Title: MDHC_0 Malate dehydrogenase, Zea mays

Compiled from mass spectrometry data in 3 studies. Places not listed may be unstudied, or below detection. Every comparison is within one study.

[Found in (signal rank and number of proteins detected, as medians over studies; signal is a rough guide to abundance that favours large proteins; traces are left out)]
* leaf (Zea mays with Bipolaris maydis)  #46 of 680 (1 study)
* callus  #140 of 1400 (1 study)
* embryo  #280 of 1700 (1 study)

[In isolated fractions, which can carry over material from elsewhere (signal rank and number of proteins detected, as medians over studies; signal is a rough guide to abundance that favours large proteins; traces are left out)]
* leaf, depleted of abundant proteins  #55 of 2100 (1 study)

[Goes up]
* callus induced in culture from immature zygotic embryos of maize Tuxpeño VS-535 vs immature zygotic embryos of maize Tuxpeño VS-535; callus induced from immature embryo (one month) vs immature embryo: 1.7-fold (n=3)
* callus induced in culture from mature zygotic embryos of maize Tuxpeño VS-535 vs mature zygotic embryos of maize Tuxpeño VS-535; callus induced from mature embryo (one month) vs mature embryo: 2.4-fold (n=3)

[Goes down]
* mature zygotic embryos of maize Tuxpeño VS-535 vs immature zygotic embryos of maize Tuxpeño VS-535; mature embryo vs immature embryo: 1.8-fold (n=3)